**Phosphosite changes in human HCT116 cells after 2 hours of Salmonella infection (rows 1–286 of 1147)**

Human HCT116 colorectal carcinoma cells were infected with Salmonella for 2 hours and compared with uninfected cells in a SILAC experiment. By this time the bacteria have invaded and reside in intracellular vacuoles, and the host mounts stress and inflammatory signalling. Phosphopeptides were enriched on titanium dioxide after high-pH fractionation.

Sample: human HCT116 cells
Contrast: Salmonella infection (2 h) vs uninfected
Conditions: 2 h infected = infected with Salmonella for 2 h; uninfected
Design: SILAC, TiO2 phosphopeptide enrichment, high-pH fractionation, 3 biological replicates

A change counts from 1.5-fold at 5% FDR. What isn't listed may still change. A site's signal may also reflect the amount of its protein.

Of 8630 phosphorylation sites compared, 744 were higher and 403 lower in “2 h infected” than in “uninfected”.

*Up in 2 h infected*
CLTA S105 (Clathrin light chain A) [P09496]: 9.6-fold, 3/3 agree; ATF3 T162 (Cyclic AMP-dependent transcription factor ATF-3) [P18847]: 9.4-fold, 2/2 agree; KRT8 S404 (Keratin, type II cytoskeletal 8) [P05787]: 9.1-fold, 3/3 agree; YWHAZ S210 (14-3-3 protein zeta/delta) [P63104]: 8.3-fold, 3/3 agree; YWHAE S213 (14-3-3 protein epsilon) [P62258]: 7.7-fold, 2/2 agree; GORASP2 S214 (Golgi reassembly-stacking protein 2) [Q9H8Y8]: 7.6-fold, 2/2 agree; EPS15L1 S377 (Epidermal growth factor receptor substrate 15-like 1) [Q9UBC2]: 7.5-fold, 2/2 agree; KRT8 S253 (Keratin, type II cytoskeletal 8) [P05787]: 6.7-fold, 2/2 agree; NUP214 T1021 (Nuclear pore complex protein Nup214) [P35658]: 5.9-fold, 2/2 agree; MAPK8 Y185 (Mitogen-activated protein kinase 8) [P45983]: 5.5-fold, 2/2 agree; LRBA S1488 (Lipopolysaccharide-responsive and beige-like anchor protein) [P50851]: 5-fold, 3/3 agree; PKP4 T412 (Plakophilin-4) [Q99569]: 5-fold, 3/3 agree; JPT1 S92 (Jupiter microtubule associated homolog 1) [Q9UK76]: 4.9-fold, 3/3 agree; RIPK1 S320 (Receptor-interacting serine/threonine-protein kinase 1) [Q13546]: 4.9-fold, 2/2 agree; JUN S63 (Transcription factor Jun) [P05412]: 4.8-fold, 3/3 agree; RPS6 S236 (Small ribosomal subunit protein eS6) [P62753]: 4.8-fold, 3/3 agree; CCNB2 S398 (G2/mitotic-specific cyclin-B2) [O95067]: 4.8-fold, 2/2 agree; CHEK2 S260 (Serine/threonine-protein kinase Chk2) [O96017]: 4.8-fold, 3/3 agree; EDC4 S3 (Enhancer of mRNA-decapping protein 4) [Q6P2E9]: 4.7-fold, 2/2 agree; KIDINS220 S1633 (Kinase D-interacting substrate of 220 kDa) [Q9ULH0]: 4.7-fold, 2/2 agree.
FUBP1 S140 (Far upstream element-binding protein 1) [Q96AE4]: 4.7-fold, 2/2 agree; PHLDA2 S3 (Pleckstrin homology-like domain family A member 2) [Q53GA4]: 4.5-fold, 2/2 agree; PAFAH1B2 T220 (Platelet-activating factor acetylhydrolase IB subunit alpha2) [P68402]: 4.5-fold, 2/2 agree; SQSTM1 S306 (Sequestosome-1) [Q13501]: 4.4-fold, 3/3 agree; DUSP16 S401 (Dual specificity protein phosphatase 16) [Q9BY84]: 4.4-fold, 2/2 agree; INPP5F S940 (Phosphatidylinositide phosphatase SAC2) [Q9Y2H2]: 4.3-fold, 3/3 agree; NDRG1 T340 (Protein NDRG1) [Q92597]: 4.2-fold, 3/3 agree; ARVCF S864 (Armadillo repeat protein deleted in velo-cardio-facial syndrome) [O00192]: 4.2-fold, 2/2 agree; TANK S228 (TRAF family member-associated NF-kappa-B activator) [Q92844]: 4.2-fold, 3/3 agree; TANK S225 (TRAF family member-associated NF-kappa-B activator) [Q92844]: 4.2-fold, 3/3 agree; MAP1S S741 (Microtubule-associated protein 1S) [Q66K74]: 4.2-fold, 3/3 agree; PLEC S1554 (Plectin) [Q15149]: 4.2-fold, 2/2 agree; RAB3GAP2 S450 (Rab3 GTPase-activating protein non-catalytic subunit) [Q9H2M9]: 4-fold, 3/3 agree; TSC2 S1364 (Tuberin) [P49815]: 4-fold, 2/2 agree; WDR44 T271 (WD repeat-containing protein 44) [Q5JSH3]: 3.9-fold, 3/3 agree; MAP2K2 S23 (Dual specificity mitogen-activated protein kinase kinase 2) [P36507]: 3.9-fold, 3/3 agree; NEDD1 S411 (Protein NEDD1) [Q8NHV4]: 3.9-fold, 3/3 agree; EDC4 S6 (Enhancer of mRNA-decapping protein 4) [Q6P2E9]: 3.9-fold, 2/2 agree; FAM21C T741 (WASH complex subunit FAM21C) [J3KP36]: 3.9-fold, 3/3 agree; MAPK14 T180 (Mitogen-activated protein kinase 14) [Q16539]: 3.9-fold, 3/3 agree.
MAPK14 Y182 (Mitogen-activated protein kinase 14) [Q16539]: 3.9-fold, 3/3 agree; NDRG1 S342 (Protein NDRG1) [Q92597]: 3.9-fold, 3/3 agree; TOM1 S355 (Target of Myb1 membrane trafficking protein) [O60784]: 3.9-fold, 2/2 agree; POLR1A T357 (DNA-directed RNA polymerase) [O95602]: 3.8-fold, 2/2 agree; ANLN S792 (Anillin) [Q9NQW6]: 3.8-fold, 3/3 agree; FLNB S2478 (Filamin-B) [O75369]: 3.7-fold, 3/3 agree; BCL2L13 S426 (Bcl-2-like protein 13) [Q9BXK5]: 3.7-fold, 3/3 agree; JUN/JUND S73 (Transcription factor Jun) [P05412]: 3.7-fold, 3/3 agree; TAPT1 T529 (Transmembrane anterior posterior transformation protein 1 homolog) [Q6NXT6]: 3.6-fold, 2/2 agree; KMT2A S2196 (Histone-lysine N-methyltransferase 2A) [Q03164]: 3.6-fold, 3/3 agree; EIF3J T109 (Eukaryotic translation initiation factor 3 subunit J) [O75822]: 3.6-fold, 3/3 agree; NUMA1 S2047 (Nuclear mitotic apparatus protein 1) [Q14980]: 3.6-fold, 3/3 agree; YWHAG S215 (14-3-3 protein gamma) [P61981]: 3.6-fold, 3/3 agree; MACROH2A1 T178 (Core histone macro-H2A.1) [O75367]: 3.6-fold, 2/2 agree; STARD3NL S39 (MLN64 N-terminal domain homolog) [O95772]: 3.6-fold, 2/2 agree; KRT18 S398 (Keratin, type I cytoskeletal 18) [P05783]: 3.6-fold, 2/2 agree; KIFAP3 S60 (Kinesin-associated protein 3) [Q92845]: 3.5-fold, 2/2 agree; AKAP12 S569 (A-kinase anchor protein 12) [Q02952]: 3.5-fold, 3/3 agree; HEATR1 S1492 (HEAT repeat-containing protein 1) [Q9H583]: 3.5-fold, 2/2 agree; PSMA5 S56 (Proteasome subunit alpha type-5) [P28066]: 3.4-fold, 3/3 agree.
CRK S125 (Adapter molecule crk) [P46108]: 3.4-fold, 3/3 agree; TNKS1BP1 S228 and/or T239 (182 kDa tankyrase-1-binding protein) [Q9C0C2]: 3.4-fold, 2/2 agree; TRIM28 S473 (Transcription intermediary factor 1-beta) [Q13263]: 3.4-fold, 3/3 agree; MARCKSL1 T148 (MARCKS-related protein) [P49006]: 3.3-fold, 3/3 agree; RPS20 T9 (Small ribosomal subunit protein uS10) [P60866]: 3.3-fold, 3/3 agree; COG3 S663 (Conserved oligomeric Golgi complex subunit 3) [Q96JB2]: 3.3-fold, 3/3 agree; DENND4C T1216 (DENN domain-containing protein 4C) [Q5VZ89]: 3.3-fold, 2/2 agree; AHNAK2 S3408 (Protein AHNAK2) [Q8IVF2]: 3.3-fold, 2/2 agree; AHNAK S5552 (Neuroblast differentiation-associated protein AHNAK) [Q09666]: 3.3-fold, 3/3 agree; ASAP1 S1027 (Arf-GAP with SH3 domain, ANK repeat and PH domain-containing protein 1) [Q9ULH1]: 3.3-fold, 3/3 agree; CDC23 T562 (Cell division cycle protein 23 homolog) [Q9UJX2]: 3.3-fold, 2/2 agree; LMNA S423 (Prelamin-A/C) [P02545]: 3.2-fold, 3/3 agree; WAC T293 (WW domain-containing adapter protein with coiled-coil) [Q9BTA9]: 3.2-fold, 2/2 agree; PLEKHA5 S937 (Pleckstrin homology domain-containing family A member 5) [Q9HAU0]: 3.2-fold, 3/3 agree; CEP170 S667 (Centrosomal protein of 170 kDa) [Q5SW79]: 3.2-fold, 2/2 agree; SZRD1 S107 (SUZ RNA-binding domain-containing) [Q7Z422]: 3.1-fold, 3/3 agree; LIMA1 S741 (LIM domain and actin-binding protein 1) [Q9UHB6]: 3.1-fold, 2/2 agree; EEF1D S86 (Elongation factor 1-delta) [P29692]: 3.1-fold, 2/2 agree; PSMD11 S14 (26S proteasome non-ATPase regulatory subunit 11) [O00231]: 3.1-fold, 3/3 agree; RPS6KA4 T687 (Ribosomal protein S6 kinase) [O75676]: 3.1-fold, 3/3 agree.
RPS6KA4 S682 (Ribosomal protein S6 kinase) [O75676]: 3.1-fold, 3/3 agree; TNKS1BP1 S1297 (182 kDa tankyrase-1-binding protein) [Q9C0C2]: 3.1-fold, 2/2 agree; UTP14A S437 (U3 small nucleolar RNA-associated protein 14 homolog A) [Q9BVJ6]: 3.1-fold, 2/2 agree; USP54 S603 (Ubiquitin carboxyl-terminal hydrolase 54) [Q70EL1]: 3.1-fold, 2/2 agree; CAMSAP2 T1279 (Calmodulin-regulated spectrin-associated protein 2) [Q08AD1]: 3.1-fold, 2/2 agree; ZZEF1 S1540 (Zinc finger ZZ-type and EF-hand domain-containing protein 1) [O43149]: 3-fold, 3/3 agree; CAMSAP2 S1268 (Calmodulin-regulated spectrin-associated protein 2) [Q08AD1]: 3-fold, 2/2 agree; TOMM22 S15 (Mitochondrial import receptor subunit TOM22 homolog) [Q9NS69]: 3-fold, 3/3 agree; SPECC1 S912 (Cytospin-B) [Q5M775]: 3-fold, 3/3 agree; TRIM28 T541 (Transcription intermediary factor 1-beta) [Q13263]: 3-fold, 3/3 agree; WASL S430 (Actin nucleation-promoting factor WASL) [O00401]: 3-fold, 3/3 agree; NELFE S49 (Negative elongation factor E) [P18615]: 3-fold, 3/3 agree; SNX17 S434 (Sorting nexin-17) [Q15036]: 3-fold, 2/2 agree; TRIM41 S315 (E3 ubiquitin-protein ligase TRIM41) [Q8WV44]: 3-fold, 3/3 agree; PANK4 T406 (Pantothenate kinase 4) [Q9NVE7]: 3-fold, 2/2 agree; RALBP1 T27 (RalA-binding protein 1) [Q15311]: 3-fold, 3/3 agree; NELFE S51 (Negative elongation factor E) [P18615]: 2.9-fold, 3/3 agree; OTUD4 S893 (OTU domain-containing protein 4) [Q01804]: 2.9-fold, 3/3 agree; QSER1 S615 (Glutamine and serine-rich protein 1) [Q2KHR3]: 2.9-fold, 2/2 agree; SPAG9 T292 (C-Jun-amino-terminal kinase-interacting protein 4) [O60271]: 2.9-fold, 2/2 agree.
GORASP2 T433 (Golgi reassembly-stacking protein 2) [Q9H8Y8]: 2.9-fold, 3/3 agree; DDX20 S268 (Probable ATP-dependent RNA helicase DDX20) [Q9UHI6]: 2.9-fold, 3/3 agree; BOD1L1 T658 (Biorientation of chromosomes in cell division protein 1-like 1) [Q8NFC6]: 2.9-fold, 2/2 agree; GORASP2 T222 (Golgi reassembly-stacking protein 2) [Q9H8Y8]: 2.9-fold, 3/3 agree; DYNC1LI1 T513 (Cytoplasmic dynein 1 light intermediate chain 1) [Q9Y6G9]: 2.9-fold, 3/3 agree; TSC2 S1346 (Tuberin) [P49815]: 2.9-fold, 3/3 agree; DBN1 S342 (Drebrin) [Q16643]: 2.9-fold, 2/2 agree; SPAG9 S272 (C-Jun-amino-terminal kinase-interacting protein 4) [O60271]: 2.9-fold, 2/2 agree; CAMSAP2 S1019 (Calmodulin-regulated spectrin-associated protein 2) [Q08AD1]: 2.9-fold, 3/3 agree; AKAP12 T1760 (A-kinase anchor protein 12) [Q02952]: 2.9-fold, 2/2 agree; PABIR2 S188 (PABIR family member 2) [Q7Z309]: 2.9-fold, 2/2 agree; STX7 S126 (Syntaxin-7) [O15400]: 2.8-fold, 3/3 agree; PPP1R12A S299 (Protein phosphatase 1 regulatory subunit 12A) [O14974]: 2.8-fold, 3/3 agree; COBLL1 S788 (Cordon-bleu protein-like 1) [Q53SF7]: 2.8-fold, 2/2 agree; CAMSAP3 S814 (Calmodulin-regulated spectrin-associated protein 3) [Q9P1Y5]: 2.8-fold, 3/3 agree; IKBKG S43 (NF-kappa-B essential modulator) [Q9Y6K9]: 2.8-fold, 2/2 agree; CHORDC1 T47 (Cysteine and histidine-rich domain-containing protein 1) [Q9UHD1]: 2.8-fold, 2/2 agree; LIMK1 S298 (LIM domain kinase 1) [P53667]: 2.8-fold, 3/3 agree; GAK S16 (Cyclin-G-associated kinase) [O14976]: 2.8-fold, 2/2 agree; KIF4A S1225 (Chromosome-associated kinesin KIF4A) [O95239]: 2.8-fold, 3/3 agree.
TXLNG S105 (Gamma-taxilin) [Q9NUQ3]: 2.8-fold, 3/3 agree; IER3 S31 (Radiation-inducible immediate-early gene IEX-1) [P46695]: 2.8-fold, 3/3 agree; MAP2K4 S80 (Dual specificity mitogen-activated protein kinase kinase 4) [P45985]: 2.8-fold, 3/3 agree; ZZEF1 S1537 (Zinc finger ZZ-type and EF-hand domain-containing protein 1) [O43149]: 2.8-fold, 3/3 agree; NELFA T277 (Negative elongation factor A) [Q9H3P2]: 2.8-fold, 3/3 agree; SNX17 S440 (Sorting nexin-17) [Q15036]: 2.8-fold, 3/3 agree; GABPA S303 (GA-binding protein alpha chain) [Q06546]: 2.8-fold, 3/3 agree; EIF1 S9 (Eukaryotic translation initiation factor 1) [P41567]: 2.8-fold, 2/2 agree; SPAG9 T276 (C-Jun-amino-terminal kinase-interacting protein 4) [O60271]: 2.8-fold, 3/3 agree; RNF31 S383 (E3 ubiquitin-protein ligase RNF31) [Q96EP0]: 2.8-fold, 3/3 agree; SRRM2 T2289 (Serine/arginine repetitive matrix protein 2) [Q9UQ35]: 2.8-fold, 3/3 agree; WIPF3 S383 (WAS/WASL-interacting protein family member 3) [A6NGB9]: 2.7-fold, 2/2 agree; NCKIPSD S122 (NCK-interacting protein with SH3 domain) [Q9NZQ3]: 2.7-fold, 3/3 agree; BAIAP2 S384 (BAR/IMD domain-containing adapter protein 2) [Q9UQB8]: 2.7-fold, 2/2 agree; MED13L S2083 (Mediator of RNA polymerase II transcription subunit 13-like) [Q71F56]: 2.7-fold, 2/2 agree; RXRA S21 (Retinoic acid receptor RXR-alpha) [P19793]: 2.7-fold, 3/3 agree; KIAA1671 S508 (Uncharacterized protein KIAA1671) [Q9BY89]: 2.7-fold, 2/2 agree; SPAG9 S268 (C-Jun-amino-terminal kinase-interacting protein 4) [O60271]: 2.7-fold, 2/2 agree; SPAG9 S265 (C-Jun-amino-terminal kinase-interacting protein 4) [O60271]: 2.7-fold, 2/2 agree; COBLL1 S911 (Cordon-bleu protein-like 1) [Q53SF7]: 2.7-fold, 2/2 agree.
SNX14 S748 (Sorting nexin-14) [Q9Y5W7]: 2.7-fold, 2/2 agree; OSBPL9 S326 (Oxysterol-binding protein-related protein 9) [Q96SU4]: 2.7-fold, 3/3 agree; TANK S126 (TRAF family member-associated NF-kappa-B activator) [Q92844]: 2.7-fold, 3/3 agree.

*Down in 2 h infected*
SFPQ T226 (Splicing factor, proline- and glutamine-rich) [P23246]: 6.7-fold, 2/2 agree; RSL1D1 T423 (Ribosomal L1 domain-containing protein 1) [O76021]: 5.8-fold, 2/2 agree; ZNF740 T124 (Zinc finger protein 740) [Q8NDX6]: 5.7-fold, 2/2 agree; MYBBP1A S1303 (Myb-binding protein 1A) [Q9BQG0]: 5.7-fold, 2/2 agree; TOPBP1 S864 (DNA topoisomerase 2-binding protein 1) [Q92547]: 5.5-fold, 2/2 agree; TBC1D10B S687 (TBC1 domain family member 10B) [Q4KMP7]: 5.1-fold, 2/2 agree; ZYX T274 (Zyxin) [Q15942]: 4.9-fold, 2/2 agree; MKI67 S2299 (Proliferation marker protein Ki-67) [P46013]: 4.9-fold, 3/3 agree; NUSAP1 T314 (Nucleolar and spindle-associated protein 1) [Q9BXS6]: 4.9-fold, 2/2 agree; MAP4 T585 (Microtubule-associated protein 4) [P27816]: 4.7-fold, 2/2 agree; PPP1R15B S508 and/or S510 (Protein phosphatase 1 regulatory subunit 15B) [Q5SWA1]: 4.7-fold, 2/2 agree; HAUS6 S899 (HAUS augmin-like complex subunit 6) [Q7Z4H7]: 4.6-fold, 2/2 agree; MKI67 S1329 (Proliferation marker protein Ki-67) [P46013]: 4.5-fold, 2/2 agree; XRCC1 T257 (DNA repair protein XRCC1) [P18887]: 4.4-fold, 2/2 agree; HNRNPA3 S14 (Heterogeneous nuclear ribonucleoprotein A3) [P51991]: 4.4-fold, 3/3 agree; MKI67 T543 (Proliferation marker protein Ki-67) [P46013]: 4.3-fold, 3/3 agree; SAP130 T355 (Histone deacetylase complex subunit SAP130) [Q9H0E3]: 4.3-fold, 2/2 agree; MKI67 S1937 (Proliferation marker protein Ki-67) [P46013]: 4.2-fold, 3/3 agree; NCAPD3 S1372 (Condensin-2 complex subunit D3) [P42695]: 4.2-fold, 2/2 agree; CENPC T516 (Centromere protein C) [Q03188]: 4.1-fold, 2/2 agree; INCENP T292 (Inner centromere protein) [Q9NQS7]: 4.1-fold, 2/2 agree; MAPT T529 (Microtubule-associated protein tau) [P10636]: 3.8-fold, 3/3 agree; MKI67 S1207 (Proliferation marker protein Ki-67) [P46013]: 3.8-fold, 3/3 agree; NCL T76 (Nucleolin) [P19338]: 3.7-fold, 2/2 agree.
ANLN T194 (Anillin) [Q9NQW6]: 3.6-fold, 3/3 agree; SRSF5 Y85 (Serine/arginine-rich splicing factor 5) [Q13243]: 3.6-fold, 2/2 agree; INTS9 S564 (Integrator complex subunit 9) [Q9NV88]: 3.6-fold, 2/2 agree; PPP1R13L S183 (RelA-associated inhibitor) [Q8WUF5]: 3.6-fold, 3/3 agree; PPP1R13L S187 (RelA-associated inhibitor) [Q8WUF5]: 3.6-fold, 3/3 agree; HMGA1 T53 (High mobility group protein HMG-I/HMG-Y) [P17096]: 3.6-fold, 3/3 agree; OSBPL10 S201 (Oxysterol-binding protein-related protein 10) [Q9BXB5]: 3.5-fold, 2/2 agree; PTPN12 S588 (Tyrosine-protein phosphatase non-receptor type 12) [Q05209]: 3.5-fold, 2/2 agree; MAPT T498 (Microtubule-associated protein tau) [P10636]: 3.5-fold, 2/2 agree; NAA30 T117 (N-alpha-acetyltransferase 30) [Q147X3]: 3.5-fold, 2/2 agree; CTDSPL2 S51 (CTD small phosphatase-like protein 2) [Q05D32]: 3.5-fold, 2/2 agree; CENPF S3083 (Centromere protein F) [P49454]: 3.5-fold, 2/2 agree; PPP1R14C S25 (Protein phosphatase 1 regulatory subunit 14C) [Q8TAE6]: 3.4-fold, 2/2 agree; PTPN12 S571 (Tyrosine-protein phosphatase non-receptor type 12) [Q05209]: 3.4-fold, 3/3 agree; LAD1 S301 (Ladinin-1) [O00515]: 3.4-fold, 2/2 agree; POM121C/POM121 S291 (Nuclear envelope pore membrane protein POM 121C) [A8CG34]: 3.4-fold, 2/2 agree; CAVIN1 S171 and/or S175 (Caveolae-associated protein 1) [Q6NZI2]: 3.4-fold, 2/2 agree; TPX2 S486 (Targeting protein for Xklp2) [Q9ULW0]: 3.4-fold, 2/2 agree; TTK S821 (Dual specificity protein kinase TTK) [P33981]: 3.3-fold, 2/2 agree; PRR11 T287 (Proline-rich protein 11) [Q96HE9]: 3.3-fold, 2/2 agree; ERBIN S620 (Erbin) [Q96RT1]: 3.3-fold, 2/2 agree; XRN2 S445 (5'-3' exoribonuclease 2) [Q9H0D6]: 3.3-fold, 2/2 agree; NOLC1 S508 (Nucleolar and coiled-body phosphoprotein 1) [Q14978]: 3.2-fold, 3/3 agree; TMPO S306 (Lamina-associated polypeptide 2, isoforms beta/gamma) [P42167]: 3.2-fold, 3/3 agree.
TROAP S98 (Tastin) [Q12815]: 3.2-fold, 2/2 agree; NOLC1 S397 (Nucleolar and coiled-body phosphoprotein 1) [Q14978]: 3.2-fold, 3/3 agree; KIF22 T463 (Kinesin-like protein) [Q14807]: 3.2-fold, 3/3 agree; MACROH2A1 T129 (Core histone macro-H2A.1) [O75367]: 3.2-fold, 2/2 agree; LMNB1 T20 (Lamin-B1) [P20700]: 3.1-fold, 3/3 agree; AKAP12 T1484 (A-kinase anchor protein 12) [Q02952]: 3.1-fold, 3/3 agree; MYBBP1A S1314 (Myb-binding protein 1A) [Q9BQG0]: 3-fold, 3/3 agree; DYNC1LI2 S407 (Cytoplasmic dynein 1 light intermediate chain 2) [O43237]: 3-fold, 3/3 agree; PDLIM1 S130 (PDZ and LIM domain protein 1) [O00151]: 3-fold, 2/2 agree; LMNB1 T5 (Lamin-B1) [P20700]: 3-fold, 2/2 agree; AMOTL1 T902 (Angiomotin-like protein 1) [Q8IY63]: 3-fold, 2/2 agree; AMOTL1 S906 (Angiomotin-like protein 1) [Q8IY63]: 3-fold, 2/2 agree; SEPTIN9 T49 (Septin-9) [Q9UHD8]: 3-fold, 2/2 agree; ELF1 T191 (ETS-related transcription factor Elf-1) [P32519]: 3-fold, 2/2 agree; SRBD1 S964 (S1 RNA-binding domain-containing protein 1) [Q8N5C6]: 2.9-fold, 3/3 agree; PHACTR4 S147 (Phosphatase and actin regulator 4) [Q8IZ21]: 2.9-fold, 2/2 agree; NCL T121 (Nucleolin) [P19338]: 2.9-fold, 3/3 agree; PHACTR4 S150 (Phosphatase and actin regulator 4) [Q8IZ21]: 2.9-fold, 2/2 agree; RRM2 T33 (Ribonucleoside-diphosphate reductase subunit M2) [P31350]: 2.9-fold, 2/2 agree; POLR1G S172 (DNA-directed RNA polymerase I subunit RPA34) [O15446]: 2.8-fold, 3/3 agree; BCLAF1 S578 (Bcl-2-associated transcription factor 1) [Q9NYF8]: 2.8-fold, 3/3 agree; WAC T457 (WW domain-containing adapter protein with coiled-coil) [Q9BTA9]: 2.8-fold, 2/2 agree; AHCTF1 S2226 (Protein ELYS) [Q8WYP5]: 2.8-fold, 2/2 agree; SH3KBP1 T254 (SH3 domain-containing kinase-binding protein 1) [Q96B97]: 2.8-fold, 2/2 agree.
PPP1R13L S158 (RelA-associated inhibitor) [Q8WUF5]: 2.8-fold, 2/2 agree; HCFC1 S1507 (Host cell factor 1) [P51610]: 2.8-fold, 2/2 agree; YY1 T348 (Transcriptional repressor protein YY1) [P25490]: 2.8-fold, 3/3 agree; MPRIP S362 (Myosin phosphatase Rho-interacting protein) [Q6WCQ1]: 2.8-fold, 2/2 agree; TCOF1 T983 (Treacle protein) [Q13428]: 2.8-fold, 2/2 agree; ANKLE2 S528 (Ankyrin repeat and LEM domain-containing protein 2) [Q86XL3]: 2.8-fold, 3/3 agree; KIAA1211 T964 (Capping protein inhibiting regulator of actin dynamics) [F5H1N7]: 2.8-fold, 3/3 agree; PAICS S27 (Multifunctional protein ADE2) [P22234]: 2.7-fold, 3/3 agree; PALM T145 (Paralemmin-1) [O75781]: 2.7-fold, 2/2 agree; PALM T141 (Paralemmin-1) [O75781]: 2.7-fold, 2/2 agree; SIN3A T435 (Paired amphipathic helix protein Sin3a) [Q96ST3]: 2.7-fold, 2/2 agree; MTA1 S576 (Metastasis-associated protein MTA1) [Q13330]: 2.7-fold, 3/3 agree; EML3 S198 (Echinoderm microtubule-associated protein-like 3) [Q32P44]: 2.7-fold, 2/2 agree; TPX2 T369 (Targeting protein for Xklp2) [Q9ULW0]: 2.7-fold, 3/3 agree; MBD1 S297 (Methyl-CpG-binding domain protein 1) [Q9UIS9]: 2.7-fold, 3/3 agree; EXPH5 S1767 and/or S1768 (Exophilin-5) [Q8NEV8]: 2.7-fold, 2/2 agree; CCDC86 S24 (Coiled-coil domain-containing protein 86) [Q9H6F5]: 2.7-fold, 2/2 agree; SORBS3 S395 (Vinexin) [O60504]: 2.7-fold, 2/2 agree; TSPYL2 S16 (Testis-specific Y-encoded-like protein 2) [Q9H2G4]: 2.7-fold, 2/2 agree; POLR1G S128 (DNA-directed RNA polymerase I subunit RPA34) [O15446]: 2.7-fold, 2/2 agree; HECTD1 S1345 (E3 ubiquitin-protein ligase HECTD1) [Q9ULT8]: 2.6-fold, 3/3 agree; GTSE1 T508 (G2 and S phase-expressed protein 1) [Q9NYZ3]: 2.6-fold, 2/2 agree; NFKB1 S907 (Nuclear factor NF-kappa-B p105 subunit) [P19838]: 2.6-fold, 3/3 agree; ZYX S259 (Zyxin) [Q15942]: 2.6-fold, 2/2 agree.
NUMA1 T2106 (Nuclear mitotic apparatus protein 1) [Q14980]: 2.6-fold, 2/2 agree; MKI67 S648 (Proliferation marker protein Ki-67) [P46013]: 2.6-fold, 3/3 agree; TEX2 S732 (Testis-expressed protein 2) [Q8IWB9]: 2.6-fold, 2/2 agree; RACGAP1 S214 (Rac GTPase-activating protein 1) [Q9H0H5]: 2.6-fold, 3/3 agree; RPA1 S384 (Replication protein A 70 kDa DNA-binding subunit) [P27694]: 2.6-fold, 3/3 agree; SIPA1L1 S1255 (Signal-induced proliferation-associated 1-like protein 1) [O43166]: 2.6-fold, 3/3 agree; IRF2BPL S659 (Probable E3 ubiquitin-protein ligase IRF2BPL) [Q9H1B7]: 2.6-fold, 3/3 agree; PDLIM5 S137 (PDZ and LIM domain protein 5) [Q96HC4]: 2.6-fold, 2/2 agree; GTSE1 S187 (G2 and S phase-expressed protein 1) [Q9NYZ3]: 2.6-fold, 3/3 agree; PHLDA2 S144 (Pleckstrin homology-like domain family A member 2) [Q53GA4]: 2.6-fold, 2/2 agree; ANKRD17 S1940 (Ankyrin repeat domain-containing protein 17) [O75179]: 2.6-fold, 2/2 agree; SRGAP2 S916 (SLIT-ROBO Rho GTPase-activating protein 2) [O75044]: 2.6-fold, 2/2 agree; RSL1D1 T465 (Ribosomal L1 domain-containing protein 1) [O76021]: 2.6-fold, 3/3 agree; H1-4 T18 (Histone H1.4) [P10412]: 2.6-fold, 3/3 agree; RALBP1 S29 (RalA-binding protein 1) [Q15311]: 2.6-fold, 3/3 agree; TJP1 T354 (Tight junction protein ZO-1) [Q07157]: 2.5-fold, 3/3 agree; REPS1 S740 (RalBP1-associated Eps domain-containing protein 1) [Q96D71]: 2.5-fold, 2/2 agree; DOT1L S834 (Histone-lysine N-methyltransferase, H3 lysine-79 specific) [Q8TEK3]: 2.5-fold, 3/3 agree; MYBBP1A S1290 (Myb-binding protein 1A) [Q9BQG0]: 2.5-fold, 3/3 agree; EPB41L1 T550 (Band 4.1-like protein 1) [Q9H4G0]: 2.5-fold, 3/3 agree; AHNAK S5830 (Neuroblast differentiation-associated protein AHNAK) [Q09666]: 2.5-fold, 3/3 agree; MKI67 T1557 (Proliferation marker protein Ki-67) [P46013]: 2.5-fold, 2/2 agree; PPP1R13L S358 (RelA-associated inhibitor) [Q8WUF5]: 2.5-fold, 2/2 agree; SMNDC1 S201 (Survival of motor neuron-related-splicing factor 30) [O75940]: 2.5-fold, 2/2 agree.
TMPO S424 (Lamina-associated polypeptide 2, isoform alpha) [P42166]: 2.5-fold, 3/3 agree; NSD2 T115 (Histone-lysine N-methyltransferase NSD2) [O96028]: 2.5-fold, 3/3 agree; MACIR S25 (Macrophage immunometabolism regulator) [Q96GV9]: 2.5-fold, 3/3 agree; BCAR1 S139 (Breast cancer anti-estrogen resistance protein 1) [P56945]: 2.5-fold, 3/3 agree; SRRM2 S2365 (Serine/arginine repetitive matrix protein 2) [Q9UQ35]: 2.5-fold, 2/2 agree; CDC25B S353 (M-phase inducer phosphatase 2) [P30305]: 2.5-fold, 3/3 agree; MTA1 T564 (Metastasis-associated protein MTA1) [Q13330]: 2.5-fold, 3/3 agree; EPB41L2 S718 (Band 4.1-like protein 2) [O43491]: 2.5-fold, 3/3 agree; PPP1R13L S357 (RelA-associated inhibitor) [Q8WUF5]: 2.5-fold, 2/2 agree; NIFK S230 (MKI67 FHA domain-interacting nucleolar phosphoprotein) [Q9BYG3]: 2.4-fold, 2/2 agree; KIF4A T1181 (Chromosome-associated kinesin KIF4A) [O95239]: 2.4-fold, 2/2 agree; PPP1R14B S32 (Protein phosphatase 1 regulatory subunit 14B) [Q96C90]: 2.4-fold, 2/2 agree; PKP3 T571 (Plakophilin-3) [Q9Y446]: 2.4-fold, 2/2 agree; TNKS1BP1 S1652 (182 kDa tankyrase-1-binding protein) [Q9C0C2]: 2.4-fold, 3/3 agree; ROCK2 S1361 (Rho-associated protein kinase 2) [O75116]: 2.4-fold, 3/3 agree; RANBP2/RGPD5 T2153 (E3 SUMO-protein ligase RanBP2) [P49792]: 2.4-fold, 3/3 agree; FYTTD1 S16 (UAP56-interacting factor) [Q96QD9]: 2.4-fold, 3/3 agree; HN1L S18 (Hematological and neurological expressed 1-like protein) [A6NGP5]: 2.4-fold, 3/3 agree; ZC2HC1A S223 (Zinc finger C2HC domain-containing protein 1A) [Q96GY0]: 2.4-fold, 2/2 agree; MKI67 T2406 (Proliferation marker protein Ki-67) [P46013]: 2.4-fold, 2/2 agree; MKI67 S538 (Proliferation marker protein Ki-67) [P46013]: 2.4-fold, 3/3 agree; PALLD S766 (Palladin) [Q8WX93]: 2.4-fold, 2/2 agree; ELAVL1 S202 (ELAV-like protein 1) [Q15717]: 2.4-fold, 3/3 agree.

JNK1 Y185 remains elevated, along with its substrate JUN S63 and ATF3 T162, marking an ongoing stress-activated transcriptional response; the autophagy receptor SQSTM1 S306 also rises. Among falling sites are many on Ki-67 and other mitotic or chromosomal proteins (INCENP, CENPC, NCAPD3, anillin), which may reflect a change in the share of dividing cells rather than direct regulation.